== Saccharomyces cerevisiae ISN1 – IMP-specific 5'-nucleotidase 1 ==

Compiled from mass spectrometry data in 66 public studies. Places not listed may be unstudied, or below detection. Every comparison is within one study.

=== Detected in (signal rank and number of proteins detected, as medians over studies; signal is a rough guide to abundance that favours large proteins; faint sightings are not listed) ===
• cultured cells	rank 1400 of 3300 (59 studies, middle half 1100 to 1700)
• colonies	rank 1400 of 2500 (1 study)
• meiotic cells	rank 1600 of 2600 (1 study)

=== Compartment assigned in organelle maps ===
• cytosol	yeast cells

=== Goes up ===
• tunicamycin (4 h) vs untreated [wild-type Saccharomyces cerevisiae cells grown in SCD medium]: 2.5x (n=4)
• tunicamycin (4 h) vs untreated, in rpn4 deletion cells [wild-type Saccharomyces cerevisiae cells grown in SCD medium]: 1.7x (n=4)
• 37 °C for 60 min vs 25 °C, Hsf1-depleted Msn2/4-deleted cells [Saccharomyces cerevisiae cells]: 3.7x (n=3)
• ethanol vs glucose as carbon source, wild type [Saccharomyces cerevisiae cells]: 1.6x (n=4)
• prior heat shock vs no heat shock, 1 h glucose starvation [haploid Saccharomyces cerevisiae cells grown in SCD medium]: 2.4x (n=4)
• prior heat shock vs no heat shock, 20 h glucose starvation [haploid Saccharomyces cerevisiae cells grown in SCD medium]: 1.9x (n=4)

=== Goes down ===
• pho81 deletion vs wild type, both under phosphate starvation [Saccharomyces cerevisiae W303-derived yeast cells]: 1.8x (n=3)
• atg13 pho81 double deletion vs wild type, both under phosphate starvation [Saccharomyces cerevisiae W303-derived yeast cells]: 1.6x (n=3)
• oleate vs glucose as carbon source [whole cells of Saccharomyces cerevisiae strain BY4741]: 1.8x (n=4)

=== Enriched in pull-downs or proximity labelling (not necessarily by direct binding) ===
• Tom6 wild-type trap-peptide pull-down vs cysteine-blocked control beads [pull-downs with peptide-coupled SulfoLink beads from cytosolic fractions of Saccharomyces cerevisiae grown on glycerol medium]: 13x (n=3)
• Tom6 Pfa trap-peptide pull-down vs cysteine-blocked control beads [pull-downs with peptide-coupled SulfoLink beads from cytosolic fractions of Saccharomyces cerevisiae grown on glycerol medium]: 8.7x (n=3)

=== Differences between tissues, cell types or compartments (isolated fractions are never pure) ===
• Elo3-isolated ER membranes vs whole cell lysate [Saccharomyces cerevisiae cells expressing Elo3 bait grown in SCD complete medium]: 5x lower (n=3)
• Rtn1-isolated ER membranes vs whole cell lysate [Saccharomyces cerevisiae cells expressing Rtn1 bait grown in SCD complete medium]: 4.5x lower (n=3)